**Exported protein (BP2924) in Bordetella pertussis**

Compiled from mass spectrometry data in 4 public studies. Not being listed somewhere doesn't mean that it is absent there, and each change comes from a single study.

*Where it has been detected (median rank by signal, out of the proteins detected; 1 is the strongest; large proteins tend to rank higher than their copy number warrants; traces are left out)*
cultured cells  rank 75 of 1400 (3 studies, 25 to 110)

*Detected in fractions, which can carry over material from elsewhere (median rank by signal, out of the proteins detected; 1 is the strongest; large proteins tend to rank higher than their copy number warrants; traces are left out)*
cultured cells, culture medium  rank 59 of 710 (1 study)

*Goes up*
Bordetella pertussis Tohama I cells from batch bioreactor cultures in chemically defined Stainer-Scholte-derived medium; 18 h 45 min vs 12 h of batch culture: 1.6x (n=3)

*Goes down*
Bordetella pertussis Tohama I bacterial cells grown in Stainer-Scholte medium; JN1 rplN 5'-UTR mutant vs wild type: 30x (n=3)
TCA-precipitated culture supernatant of Bordetella pertussis Tohama I grown in Stainer-Scholte medium; JN1 rplN 5'-UTR mutant vs wild type: 12x (n=3)
Bordetella pertussis Tohama I cells grown in Stainer-Scholte medium; 50 mM MgSO4 modulating conditions vs non-modulating conditions, in wild type: 12x (n=5)